cca, CCA-adding enzyme in Bacillus subtilis [P42977]

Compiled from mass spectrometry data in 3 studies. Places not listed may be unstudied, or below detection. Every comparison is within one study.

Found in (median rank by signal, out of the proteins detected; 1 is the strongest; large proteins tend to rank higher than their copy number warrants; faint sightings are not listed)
* cultured cells	rank 1100 of 1900 (2 studies, 1000 to 1200)
* pellicle biofilm	rank 1500 of 2500 (1 study)

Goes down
* 20 h vs 8 h of biofilm growth [pellicle biofilm of Bacillus subtilis NCIB 3610]: 1.8-fold (n=3)
* 32 h vs 8 h of biofilm growth [pellicle biofilm of Bacillus subtilis NCIB 3610]: 2-fold (n=3)